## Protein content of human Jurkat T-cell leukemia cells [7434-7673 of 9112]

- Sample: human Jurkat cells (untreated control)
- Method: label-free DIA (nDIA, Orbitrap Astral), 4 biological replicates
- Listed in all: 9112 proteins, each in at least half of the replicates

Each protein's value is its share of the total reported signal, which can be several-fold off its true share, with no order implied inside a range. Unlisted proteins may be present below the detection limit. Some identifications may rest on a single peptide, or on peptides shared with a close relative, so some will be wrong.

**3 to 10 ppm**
- Protein ABHD13 (ABHD13)
- (Lyso)-N-acylphosphatidylethanolamine lipase (ABHD4)
- Acyl-CoA dehydrogenase family member 10 (ACAD10)
- tRNA-specific adenosine deaminase 2 (ADAT2)
- AarF domain-containing protein kinase 1 (ADCK1)
- AFG1-like ATPase (AFG1L)
- 1-acyl-sn-glycerol-3-phosphate acyltransferase beta (AGPAT2)
- Akirin-2 (AKIRIN2)
- Ankyrin repeat and EF-hand domain-containing protein 1 (ANKEF1)
- Ankyrin repeat domain-containing protein 46 (ANKRD46)
- Ankyrin repeat and SAM domain-containing protein 3 (ANKS3)
- AP-1 complex-associated regulatory protein (AP1AR)
- ADP-ribosylation factor 1 (ARF1)
- ADP-ribosylation factor-like protein 13B (ARL13B)
- Sarcoplasmic/endoplasmic reticulum calcium ATPase regulator ARLN (ARLN)
- Atlastin-1 (ATL1)
- ATP synthase F(0) complex subunit C2, mitochondrial (ATP5MC2)
- ATR-interacting protein (ATRIP)
- Attractin (ATRN)
- Ataxin-1-like (ATXN1L)
- Transcription regulator protein BACH1 (BACH1)
- BBSome complex member BBS2 (BBS2)
- BBSome complex member BBS4 (BBS4)
- B-cell CLL/lymphoma 9-like protein (BCL9L)
- BEN domain-containing protein 4 (BEND4)
- Cytoplasmic tyrosine-protein kinase BMX (BMX)
- BCL2/adenovirus E1B 19 kDa protein-interacting protein 3-like (BNIP3L)
- Protein aurora borealis (BORA)
- B box and SPRY domain-containing protein (BSPRY)
- BTB/POZ domain-containing protein 1 (BTBD1)
- Uncharacterized protein C2orf42 (C2orf42)
- Protein C3orf33 (C3orf33)
- F-actin-uncapping protein LRRC16A (CARMIL1)
- Caspase-9 (CASP9)
- Chromobox protein homolog 7 (CBX7)
- Coiled-coil domain-containing protein 66 (CCDC66)
- Coiled-coil alpha-helical rod protein 1 (CCHCR1)
- ADP-ribosyl cyclase/cyclic ADP-ribose hydrolase 1 (CD38)
- M-phase inducer phosphatase 2 (CDC25B)
- Cell division cycle-associated protein 4 (CDCA4)
- Cadherin-2 (CDH2)
- Cyclin-dependent kinase 17 (CDK17)
- CCAAT/enhancer-binding protein alpha (CEBPA)
- Centrosomal protein of 104 kDa (CEP104)
- Centrosomal protein of 295 kDa (CEP295)
- Centrosomal protein of 83 kDa (CEP83)
- Ceramide synthase 1 (CERS1)
- Cilia- and flagella-associated protein 418 (CFAP418)
- Cholinephosphotransferase 1 (CHPT1)
- Calcium and integrin-binding protein 1 (CIB1)
- Calmin (CLMN)
- Protein cornichon homolog 1 (CNIH1)
- CNK3/IPCEF1 fusion protein (CNK3/IPCEF1)
- Cytoplasmic polyadenylation element-binding protein 2 (CPEB2)
- Protein cramped-like (CRAMP1)
- Cryptochrome-2 (CRY2)
- Chondroitin sulfate N-acetylgalactosaminyltransferase 2 (CSGALNACT2)
- Casein kinase I isoform gamma-1 (CSNK1G1)
- Centrosome and spindle pole-associated protein 1 (CSPP1)
- Beta-catenin-interacting protein 1 (CTNNBIP1)
- Cathepsin L2 (CTSV)
- Cytochrome P450 4V2 (CYP4V2)
- DDB1- and CUL4-associated factor 12 (DCAF12)
- DEP domain-containing protein 1B (DEPDC1B)
- Homeobox protein DLX-5 (DLX5)
- DnaJ homolog subfamily C member 25 (DNAJC25)
- Dedicator of cytokinesis protein 4 (DOCK4)
- Protein downstream neighbor of Son (DONSON)
- Protein DOP1A (DOP1A)
- Diphthine methyltransferase (DPH7)
- Dual serine/threonine and tyrosine protein kinase (DSTYK)
- EGF-containing fibulin-like extracellular matrix protein 1 (EFEMP1)
- Transcription elongation factor 1 homolog (ELOF1)
- Enkurin domain-containing protein 1 (ENKD1)
- Steroid hormone receptor ERR1 (ESRRA)
- Protein EURL homolog (EURL)
- Protein FAM110A (FAM110A)
- Protein FAM161A (FAM161A)
- Protein FAM193B (FAM193B)
- Protein FAM204A (FAM204A)
- F-box only protein 11 (FBXO11)
- F-box/WD repeat-containing protein 2 (FBXW2)
- F-box/WD repeat-containing protein 4 (FBXW4)
- Fasciculation and elongation protein zeta-2 (FEZ2)
- Fibroblast growth factor receptor 3 (FGFR3)
- Peptidyl-prolyl cis-trans isomerase FKBP1C (FKBP1C)
- Sodium/potassium-transporting ATPase subunit gamma (FXYD2)
- GATA zinc finger domain-containing protein 1 (GATAD1)
- Beta-1,3-galactosyl-O-glycosyl-glycoprotein beta-1,6-N-acetylglucosaminyltransferase 4 (GCNT4)
- Glucose-fructose oxidoreductase domain-containing protein 1 (GFOD1)
- Gametogenetin-binding protein 2 (GGNBP2)
- GTPase IMAP family member 2 (GIMAP2)
- Golgin subfamily A member 1 (GOLGA1)
- Glypican-1 (GPC1)
- Protein GREB1 (GREB1)
- Transcription factor IIIA (GTF3A)
- Histone H1t (H1-6)
- E3 ubiquitin-protein ligase HACE1 (HACE1)
- Serine/threonine-protein kinase haspin (HASPIN)
- HEAT repeat-containing protein 5A (HEATR5A)
- Headcase protein homolog (HECA)
- Heparan-alpha-glucosaminide N-acetyltransferase (HGSNAT)
- Homeobox and leucine zipper protein Homez (HOMEZ)
- Homeobox protein Hox-C4 (HOXC4)
- Serine protease HTRA3 (HTRA3)
- Alpha-L-iduronidase (IDUA)
- Non-homologous end joining factor IFFO1 (IFFO1)
- Intraflagellar transport protein 22 homolog (IFT22)
- Inhibitor of nuclear factor kappa-B kinase subunit epsilon (IKBKE)
- Mitochondrial inner membrane protease subunit 2 (IMMP2L)
- Insulin-induced gene 1 protein (INSIG1)
- Actin-binding protein IPP (IPP)
- JmjC domain-containing protein 8 (JMJD8)
- Josephin-1 (JOSD1)
- Lysine-specific demethylase 4C (KDM4C)
- Kinesin light chain 3 (KLC3)
- Kelch-like protein 21 (KLHL21)
- Protein lin-37 homolog (LIN37)
- Serine/threonine-protein kinase LMTK2 (LMTK2)
- Low-density lipoprotein receptor-related protein 12 (LRP12)
- Leucine-rich repeat-containing protein 28 (LRRC28)
- Volume-regulated anion channel subunit LRRC8B (LRRC8B)
- U7 snRNA-associated Sm-like protein LSm11 (LSM11)
- Leucine zipper putative tumor suppressor 1 (LZTS1)
- Mitogen-activated protein kinase kinase kinase 1 (MAP3K1)
- E3 ubiquitin-protein ligase MARCHF7 (MARCHF7)
- Metallo-beta-lactamase domain-containing protein 1 (MBLAC1)
- MAPK regulated corepressor interacting protein 2 (MCRIP2)
- Malignant T-cell-amplified sequence 2 (MCTS2)
- Mediator of RNA polymerase II transcription subunit 7 (MED7)
- tRNA N(3)-cytidine methyltransferase METTL6 (METTL6)
- Molybdate-anion transporter (MFSD5)
- MICAL-like protein 2 (MICALL2)
- Mesoderm induction early response protein 2 (MIER2)
- Max-like protein X (MLX)
- rRNA methyltransferase 2, mitochondrial (MRM2)
- Bifunctional heparan sulfate N-deacetylase/N-sulfotransferase 2 (NDST2)
- NF-kappa-B inhibitor-interacting Ras-like protein 1 (NKIRAS1)
- NLR family CARD domain-containing protein 3 (NLRC3)
- Putative nucleoside diphosphate kinase (NME2P1)
- Transforming growth factor beta activator LRRC33 (NRROS)
- PPP2R1A-PPP2R2A-interacting phosphatase regulator 1 (PABIR1)
- Progestin and adipoQ receptor family member 4 (PAQR4)
- cGMP-inhibited 3',5'-cyclic phosphodiesterase 3B (PDE3B)
- High affinity 3',5'-cyclic-AMP phosphodiesterase 7A (PDE7A)
- Protein PET117 homolog, mitochondrial (PET117)
- Peroxisomal targeting signal 2 receptor (PEX7)
- PHD finger protein 1 (PHF1)
- Pleckstrin homology-like domain family B member 3 (PHLDB3)
- E3 SUMO-protein ligase PIAS3 (PIAS3)
- GPI alpha-1,6-mannosyltransferase 2 (PIGV)
- Membrane-associated phosphatidylinositol transfer protein 1 (PITPNM1)
- Piwi-like protein 2 (PIWIL2)
- 1-phosphatidylinositol 4,5-bisphosphate phosphodiesterase eta-2 (PLCH2)
- Pleckstrin homology domain-containing family B member 2 (PLEKHB2)
- DNA polymerase eta (POLH)
- DNA-directed RNA polymerase I subunit RPA12 (POLR1H)
- Pancreatic progenitor cell differentiation and proliferation factor (PPDPF)
- Protein phosphatase 1 regulatory subunit 3E (PPP1R3E)
- Serine/threonine-protein phosphatase 2A catalytic subunit beta isoform (PPP2CB)
- Serine/threonine-protein phosphatase 2A 56 kDa regulatory subunit beta isoform (PPP2R5B)
- PRAME family member 17 (PRAMEF17)
- 6-pyruvoyl tetrahydrobiopterin synthase (PTS)
- DNA repair protein RAD51 homolog 4 (RAD51D)
- Rap1 GTPase-activating protein 1 (RAP1GAP)
- RNA-binding protein 41 (RBM41)
- RCC1 and BTB domain-containing protein 1 (RCBTB1)
- Retroelement silencing factor 1 (RESF1)
- Required for excision 1-B domain-containing protein (REX1BD)
- RNA exonuclease 1 homolog (REXO1)
- Rhomboid domain-containing protein 3 (RHBDD3)
- 2-5A-dependent ribonuclease (RNASEL)
- E3 ubiquitin-protein ligase RNF130 (RNF130)
- E3 ubiquitin-protein ligase RNF26 (RNF26)
- E3 ubiquitin-protein ligase RNF8 (RNF8)
- Protein rogdi homolog (ROGDI)
- RNA pseudouridylate synthase domain-containing protein 1 (RPUSD1)
- RING finger and SPRY domain-containing protein 1 (RSPRY1)
- Run domain Beclin-1-interacting and cysteine-rich domain-containing protein (RUBCN)
- Sodium channel modifier 1 (SCNM1)
- Sentrin-specific protease 5 (SENP5)
- Septin-5 (SEPTIN5)
- Neuroserpin (SERPINI1)
- Histone-lysine N-methyltransferase SETD1B (SETD1B)
- Scm-like with four MBT domains protein 1 (SFMBT1)
- SH2 domain-containing adapter protein B (SHB)
- E3 ubiquitin-protein ligase SIAH1 (SIAH1)
- Src kinase-associated phosphoprotein 1 (SKAP1)
- Solute carrier family 25 member 44 (SLC25A44)
- Sulfate transporter (SLC26A2)
- Small integral membrane protein 10-like protein 1 (SMIM10L1)
- Small integral membrane protein 13 (SMIM13)
- Small integral membrane protein 24 (SMIM24)
- Sphingomyelin phosphodiesterase (SMPD1)
- U11/U12 small nuclear ribonucleoprotein 35 kDa protein (SNRNP35)
- Sorting nexin-10 (SNX10)
- Sorting nexin-16 (SNX16)
- Sorting nexin-19 (SNX19)
- Spindlin-2B (SPIN2B)
- Serine/arginine-rich splicing factor 8 (SRSF8)
- Single-stranded DNA-binding protein 2 (SSBP2)
- Beta-galactoside alpha-2,6-sialyltransferase 1 (ST6GAL1)
- Store-operated calcium entry regulator STIMATE (STIMATE)
- Formylglycine-generating enzyme (SUMF1)
- Transcription initiation protein SPT3 homolog (SUPT3H)
- Rho GTPase-activating protein SYDE2 (SYDE2)
- KICSTOR complex protein SZT2 (SZT2)
- Transcriptional adapter 2-alpha (TADA2A)
- Transcription initiation factor TFIID subunit 13 (TAF13)
- Protein TANC2 (TANC2)
- Tubulin epsilon and delta complex protein 2 (TEDC2)
- U6 snRNA (guanine-N(2))-methyltransferase THUMPD2 (THUMPD2)
- Talin rod domain-containing protein 1 (TLNRD1)
- Transmembrane protein 161B (TMEM161B)
- Transmembrane protein 18 (TMEM18)
- Transmembrane protein 208 (TMEM208)
- Transmembrane protein 231 (TMEM231)
- Transmembrane protein 268 (TMEM268)
- E3 ubiquitin-protein ligase TRAF7 (TRAF7)
- E3 ubiquitin-protein ligase TRIM36 (TRIM36)
- E3 ubiquitin-protein ligase TRIM9 (TRIM9)
- Cdc42-interacting protein 4 (TRIP10)
- Ubiquitin-protein ligase E3B (UBE3B)
- UBX domain-containing protein 10 (UBXN10)
- Ubiquitin carboxyl-terminal hydrolase 44 (USP44)
- USP6 N-terminal-like protein (USP6NL)
- Vezatin (VEZT)
- Vasoactive intestinal polypeptide receptor 2 (VIPR2)
- Protein YAE1 homolog (YAE1)
- Zinc finger BED domain-containing protein 5 (ZBED5)
- Zinc finger C2HC domain-containing protein 1A (ZC2HC1A)
- Zinc finger CCCH domain-containing protein 10 (ZC3H10)
- Endoribonuclease ZC3H12A (ZC3H12A)
- Zinc finger FYVE domain-containing protein 21 (ZFYVE21)
- Zinc finger protein 124 (ZNF124)
- Zinc finger protein 277 (ZNF277)
- Zinc finger protein 324A (ZNF324)
- Zinc finger protein 580 (ZNF580)
- Zinc finger protein 587B (ZNF587B)
- Zinc finger protein 783 (ZNF783)